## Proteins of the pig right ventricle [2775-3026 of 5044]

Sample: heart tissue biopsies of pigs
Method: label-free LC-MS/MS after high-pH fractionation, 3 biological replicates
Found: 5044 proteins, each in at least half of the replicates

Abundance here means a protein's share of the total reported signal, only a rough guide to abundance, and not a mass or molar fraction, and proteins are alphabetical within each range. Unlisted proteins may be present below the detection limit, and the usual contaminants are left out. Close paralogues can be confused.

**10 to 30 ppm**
ABCF3 Uncharacterized protein
ADAR adenosine deaminase, RNA-specific
ADK adenosine kinase
AEBP1 Uncharacterized protein
AKT2 Uncharacterized protein
ANKFY1 Uncharacterized protein
ARHGAP10 Rho GTPase activating protein 10
ARHGAP18 Uncharacterized protein
ASPH Uncharacterized protein
ATE1 arginyltransferase 1
ATP1A2 Sus scrofa ATPase, Na+/K+ transporting, alpha 2 polypeptide (ATP1A2), mRNA.
ATP6V0A1 Uncharacterized protein
ATP6V1D ATPase, H+ transporting, lysosomal 34kDa, V1 subunit D
BAIAP2 BAI1-associated protein 2
BHLHB9 basic helix-loop-helix domain containing, class B, 9
BNIP1 BCL2/adenovirus E1B 19kDa interacting protein 1
BNIP3 BCL2/adenovirus E1B 19kDa interacting protein 3
C1orf198 chromosome 1 open reading frame 198
C2 complement component 2
C8orf82 chromosome 8 open reading frame 82
CAMLG calcium modulating ligand
CCDC47 coiled-coil domain containing 47
CD59 CD59 glycoprotein
CDKN2AIP Uncharacterized protein
CERS4 Sus scrofa ceramide synthase 4 (LASS4), mRNA.
CHGB Sus scrofa chromogranin B (secretogranin 1) (CHGB), mRNA.
CHMP2B charged multivesicular body protein 2B
CKS1B flavin adenine dinucleotide synthetase 1
CNPY3 Protein canopy homolog 3
COL15A1 Uncharacterized protein
COMMD2 COMM domain containing 2
COMMD3 COMM domain containing 3
COX7A2 Sus scrofa COX7A2 protein (COX7A2), mRNA.
CPSF7 cleavage and polyadenylation specific factor 7, 59kDa
CSTF1 Sus scrofa cleavage stimulation factor, 3 pre-RNA, subunit 1, 50kDa (CSTF1), mRNA.
CTCF Uncharacterized protein
DCAF11
DCAF7 DDB1 and CUL4 associated factor 7
DCTN6 Sus scrofa dynactin 6 (DCTN6), mRNA.
DERA deoxyribose-phosphate aldolase (putative)
DIP2B DIP2 disco-interacting protein 2 homolog B (Drosophila)
DOCK9 dedicator of cytokinesis 9
DRAP1 DR1-associated protein 1 (negative cofactor 2 alpha)
DUSP27 Uncharacterized protein
EEFSEC Uncharacterized protein
ENSSSCG00000002296 retinol dehydrogenase 11 (all-trans/9-cis/11-cis)
ENSSSCG00000002876 ubiquitin-like modifier activating enzyme 2
ENSSSCG00000004082 Uncharacterized protein
ENSSSCG00000004221 histidine triad nucleotide binding protein 3
ENSSSCG00000005776 Uncharacterized protein
ENSSSCG00000007550 cytochrome c oxidase assembly homolog 19 (S. cerevisiae)
ENSSSCG00000008254
ENSSSCG00000010268 eukaryotic translation initiation factor 4E binding protein 2
ENSSSCG00000010793 dynactin 5 (p25)
ENSSSCG00000011115
ENSSSCG00000012806 trimethyllysine hydroxylase, epsilon
ENSSSCG00000015305 GTP-binding protein 10 (putative)
ENSSSCG00000020689 CEBPZ opposite strand
ENSSSCG00000020893 Sus scrofa transporter 1, ATP-binding cassette, sub-family B (MDR/TAP) (TAP1), mRNA.
ENSSSCG00000021128 heterogeneous nuclear ribonucleoprotein H2 (H)
ENSSSCG00000025173 Sus scrofa transporter 2, ATP-binding cassette, sub-family B (MDR/TAP) (TAP2), mRNA.
ENSSSCG00000025528 Uncharacterized protein
ENSSSCG00000025600 ClpB caseinolytic peptidase B homolog (E. coli)
ENSSSCG00000025630 Uncharacterized protein
ENSSSCG00000025890 RAB9B, member RAS oncogene family
ENSSSCG00000025933 inosine triphosphatase (nucleoside triphosphate pyrophosphatase)
ENSSSCG00000025940 Uncharacterized protein
ENSSSCG00000026291 chromosome 9 open reading frame 64
ENSSSCG00000026419 Uncharacterized protein
ENSSSCG00000026701 phosphatase, orphan 1
ENSSSCG00000027374 chromosome 1 open reading frame 50
ENSSSCG00000027831 NOP10 ribonucleoprotein
ENSSSCG00000028090 dual specificity phosphatase 23
ENSSSCG00000028102 toll interacting protein
ENSSSCG00000028778 Glutamyl-tRNA(Gln) amidotransferase subunit A, mitochondrial
ENSSSCG00000029045 N-ethylmaleimide-sensitive factor attachment protein, gamma
ENSSSCG00000029117 integrin alpha FG-GAP repeat containing 1
ENSSSCG00000029325 mitochondrial ribosomal protein S9
ENSSSCG00000029346 Uncharacterized protein
ENSSSCG00000029424 Uncharacterized protein
ENSSSCG00000029531 Uncharacterized protein
ENSSSCG00000029751 Uncharacterized protein
ENSSSCG00000030183 Golgi SNAP receptor complex member 2
ENSSSCG00000030512
ENSSSCG00000030525 Uncharacterized protein
ENSSSCP00000018697 septin 4
EXOC5 exocyst complex component 5
F12 Coagulation factor XII Coagulation factor XIIa heavy chain Coagulation factor XIIa light chain
FAM151B family with sequence similarity 151, member B
FAM210A Uncharacterized protein
FKBP10 FK506 binding protein 10, 65 kDa
FUNDC1 FUN14 domain containing 1
FYTTD1 forty-two-three domain containing 1
GAS6 Uncharacterized protein
GATC Glutamyl-tRNA(Gln) amidotransferase subunit C, mitochondrial
GGA1 golgi-associated, gamma adaptin ear containing, ARF binding protein 1
GGA3 golgi-associated, gamma adaptin ear containing, ARF binding protein 3
GIT1 G protein-coupled receptor kinase interacting ArfGAP 1
GMPPA Uncharacterized protein
GNB5 guanine nucleotide binding protein (G protein), beta 5
GNG11 guanine nucleotide binding protein (G protein), gamma 11
GNG2 guanine nucleotide binding protein (G protein), gamma 2
GON7 chromosome 14 open reading frame 142
GOPC golgi-associated PDZ and coiled-coil motif containing
GPAT3 1-acylglycerol-3-phosphate O-acyltransferase 9
GRAMD2B
GRIPAP1 Uncharacterized protein
GRWD1 glutamate-rich WD repeat containing 1
GSK3A Uncharacterized protein
GSPT2 G1 to S phase transition 2
GSTM3 glutathione S-transferase mu 3 (brain)
HDDC3 HD domain containing 3
HEXA
HGFAC HGF activator
HSPB8 heat shock 22kDa protein 8
IFI16 myeloid cell nuclear differentiation antigen
IFIT1 interferon-induced protein with tetratricopeptide repeats 1
IK WD repeat domain 55
IKBIP IKBKB interacting protein
IKBKG Sus scrofa inhibitor of kappa light polypeptide gene enhancer in B-cells, kinase gamma (IKBKG), mRNA.
INPP5A inositol polyphosphate-5-phosphatase, 40kDa
Lmp7 Proteasome subunit beta type
LSM7 LSM7 homolog, U6 small nuclear RNA associated (S. cerevisiae)
LYZ lysozyme
MAP4K4 mitogen-activated protein kinase kinase kinase kinase 4
MAPK8IP3 mitogen-activated protein kinase 8 interacting protein 3
MAPRE3 microtubule-associated protein, RP/EB family, member 3
MCM3AP minichromosome maintenance complex component 3 associated protein
MIPEP Uncharacterized protein
MITF
MME Neprilysin
MMS19 MMS19 nucleotide excision repair homolog (S. cerevisiae)
MOBKL3
MRC1 mannose receptor, C type 1
MRPL48 mitochondrial ribosomal protein L48
MT-ND2 NADH-ubiquinone oxidoreductase chain 2
MTCH1 mitochondrial carrier 1
MUL1 mitochondrial E3 ubiquitin protein ligase 1
MYH7B myosin, heavy chain 7B, cardiac muscle, beta
MYO1B
MYOF Uncharacterized protein
MYZAP myocardial zonula adherens protein
NARFL nuclear prelamin A recognition factor-like
NFIA Uncharacterized protein
NR3C1 Sus scrofa nuclear receptor subfamily 3, group C, member 1 (glucocorticoid receptor) (NR3C1), mRNA.
NSDHL NAD(P) dependent steroid dehydrogenase-like
NT5E 5-nucleotidase, ecto (CD73)
NTPCR nucleoside-triphosphatase, cancer-related
NUDT21 Uncharacterized protein
NUP133 nucleoporin 133kDa
OTUD4 OTU deubiquitinase 4
P3H1 leucine proline-enriched proteoglycan (leprecan) 1
PAICS phosphoribosylaminoimidazole carboxylase, phosphoribosylaminoimidazole succinocarboxamide synthetase
PAIP1 poly(A) binding protein interacting protein 1
PCBD2 pterin-4 alpha-carbinolamine dehydratase/dimerization cofactor of hepatocyte nuclear factor 1 alpha (TCF1) 2
PCDH1 protocadherin 1
PDCD4 programmed cell death 4 (neoplastic transformation inhibitor)
PHF6 PHD finger protein 6
PHGDH D-3-phosphoglycerate dehydrogenase
PKR eukaryotic translation initiation factor 2-alpha kinase 2
PLA2G4A phospholipase A2, group IVA (cytosolic, calcium-dependent)
PLCB4 phospholipase C, beta 4
PLRG1 Uncharacterized protein
PLXND1 plexin D1
PNP purine nucleoside phosphorylase
PNPLA6 patatin-like phospholipase domain containing 6
POLR2C polymerase (RNA) II (DNA directed) polypeptide C, 33kDa
POPDC2 popeye domain containing 2
PPP1R8 protein phosphatase 1, regulatory subunit 8
PPP2R5E Uncharacterized protein
PPP6C protein phosphatase 6, catalytic subunit
PRCP prolylcarboxypeptidase (angiotensinase C)
PSAT1 phosphoserine aminotransferase 1
PSMG1 proteasome (prosome, macropain) assembly chaperone 1
PSTPIP2 proline-serine-threonine phosphatase interacting protein 2
PTER Sus scrofa phosphotriesterase related (PTER), mRNA.
PTP4A2 protein tyrosine phosphatase type IVA, member 2
PTPN6 Tyrosine-protein phosphatase non-receptor type 6
PUDP haloacid dehalogenase-like hydrolase domain containing 1
RAB35 RAB35, member RAS oncogene family
RAD21 Uncharacterized protein
RANBP3 RAN binding protein 3
RASA1 RAS p21 protein activator (GTPase activating protein) 1
RBM15 RNA binding motif protein 15
RBM25 RNA binding motif protein 25
RBM26 RNA binding motif protein 26
RING1 Sus scrofa ring finger protein 1 (RING1), mRNA.
RNF31 Uncharacterized protein
RNMT RNA (guanine-7-) methyltransferase
RPA1
RPA2 replication protein A2, 32kDa
RTF1 Rtf1, Paf1/RNA polymerase II complex component, homolog (S. cerevisiae)
RWDD1 RWD domain containing 1
S100A14 S100 calcium binding protein A14
SCPEP1 serine carboxypeptidase 1
SEPHS2 selenophosphate synthetase 2
SH3BGRL SH3 domain binding glutamate-rich protein like
SH3PXD2B SH3 and PX domains 2B
SKIV2L superkiller viralicidic activity 2-like (S. cerevisiae)
SLC12A7 solute carrier family 12 (potassium/chloride transporter), member 7
SMAD4 Mothers against decapentaplegic homolog 4
SMCHD1 Uncharacterized protein
SMPDL3B sphingomyelin phosphodiesterase, acid-like 3B
SMU1 smu-1 suppressor of mec-8 and unc-52 homolog (C. elegans)
SNCA Sus scrofa synuclein, alpha (non A4 component of amyloid precursor) (SNCA), mRNA.
SNRPE small nuclear ribonucleoprotein polypeptide E
SNW1 SNW domain containing 1
SNX27 sorting nexin family member 27
SNX32 sorting nexin 32
SPARC SPARC precursor
SPON1 spondin 1, extracellular matrix protein
SRFBP1 serum response factor binding protein 1
SSC.79080 Uncharacterized protein
SSR1 signal sequence receptor, alpha
STK24 serine/threonine kinase 24
STT3A STT3A, subunit of the oligosaccharyltransferase complex (catalytic)
SUMO1 small ubiquitin-like modifier 1
SUPT6H
SYAP1 synapse associated protein 1
TAF7 TAF7 RNA polymerase II, TATA box binding protein (TBP)-associated factor, 55kDa
TAPT1 transmembrane anterior posterior transformation 1
TARS2 threonyl-tRNA synthetase 2, mitochondrial (putative)
TBC1D10B TBC1 domain family, member 10B
TBC1D17 TBC1 domain family, member 17
TINAGL1 tubulointerstitial nephritis antigen-like 1
TMED7 transmembrane emp24 protein transport domain containing 7
TMEM119 Uncharacterized protein
TRAK1 trafficking protein, kinesin binding 1
TRIM21 tripartite motif containing 21
TRIR chromosome 19 open reading frame 43
TRMT10C tRNA methyltransferase 10 homolog C (S. cerevisiae)
TSC22D2 TSC22 domain family, member 2
TSC22D4 Uncharacterized protein
TSTD1 thiosulfate sulfurtransferase (rhodanese)-like domain containing 1
USE1 unconventional SNARE in the ER 1 homolog (S. cerevisiae)
USP10 Uncharacterized protein
USP24 ubiquitin specific peptidase 24
USP25 ubiquitin specific peptidase 25
USP39 Uncharacterized protein
VPS16 vacuolar protein sorting 16 homolog (S. cerevisiae)
VPS37A Uncharacterized protein
VPS37B vacuolar protein sorting 37 homolog B (S. cerevisiae)
VWA1 von Willebrand factor A domain containing 1
WASL Wiskott-Aldrich syndrome-like
WDR33 WD repeat domain 33
WIPF1 WAS/WASL interacting protein family, member 1
XIAP Sus scrofa X-linked inhibitor of apoptosis (XIAP), mRNA.
YLPM1 Uncharacterized protein
ZC3HAV1 Sus scrofa zinc finger CCCH-type, antiviral 1 (ZC3HAV1), mRNA.
ZFYVE16 Uncharacterized protein
ZFYVE19 zinc finger, FYVE domain containing 19
ZW10 zw10 kinetochore protein